Title: Schizosaccharomyces pombe ase1 (Anaphase spindle elongation protein 1)

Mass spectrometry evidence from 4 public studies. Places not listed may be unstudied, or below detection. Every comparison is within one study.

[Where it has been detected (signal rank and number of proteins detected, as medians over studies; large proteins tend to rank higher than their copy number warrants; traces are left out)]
* cultured cells; rank 1300 of 2400 (3 studies, 1200 to 1700)

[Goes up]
* thiamine (4 h, slp1 repression) vs 0 h, in fission yeast p41-nmt1:slp1 cells grown in EMM: 1.6× (n=4)
* thiamine (5 h, slp1 repression) vs 0 h, in fission yeast p41-nmt1:slp1 cells grown in EMM: 1.7× (n=4)
* thiamine (6 h, slp1 repression) vs 0 h, in fission yeast p41-nmt1:slp1 cells grown in EMM: 1.9× (n=4)
* phosphate-free medium for 12 h vs before starvation, in Schizosaccharomyces pombe whole-cell lysates: 1.3×
* phosphate-free medium for 24 h vs before starvation, in Schizosaccharomyces pombe whole-cell lysates: 1.5×